PSMG4 Proteasome assembly chaperone 4 in Gallus gallus

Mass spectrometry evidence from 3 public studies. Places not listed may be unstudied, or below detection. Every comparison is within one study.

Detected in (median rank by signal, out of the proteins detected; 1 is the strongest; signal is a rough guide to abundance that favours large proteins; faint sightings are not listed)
- midbrain: #1600 of 5800 (1 study)
- DT40 cells: #2800 of 4100 (1 study)
- brain: #4000 of 6300 (1 study)